# MCM4 (DNA helicase), Bos taurus

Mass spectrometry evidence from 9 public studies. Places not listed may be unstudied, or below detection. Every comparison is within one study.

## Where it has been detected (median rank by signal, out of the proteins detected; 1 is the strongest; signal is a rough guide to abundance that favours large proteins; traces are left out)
MDBK cells  #410 of 3100 (1 study)
MDBK cells (Bos taurus with Caprine alphaherpesvirus 1)  #440 of 3100 (1 study)
blastocyst  #420 of 2200 (2 studies, 320 to 530)
sperm  #620 of 2500 (1 study)
rumen epithelium  #920 of 3000 (1 study)
granulosa cells  #1400 of 4100 (1 study)
myoblasts  #2100 of 4800 (1 study)
testis  #2600 of 4400 (1 study)

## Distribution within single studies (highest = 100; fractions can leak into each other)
blastocyst 100, 4-6 cell embryo 15, 8-12 cell embryo 14

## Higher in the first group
blastocyst vs 8-12 cell stage — pools of 4 in vivo-developed embryos from Holstein donor cows — 6.4-fold (n=4)

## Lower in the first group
conventional differentiation medium vs undifferentiated myoblasts in myoblast medium — primary bovine myoblast lines derived from skeletal muscle and expanded in culture — 2.3-fold (n=2)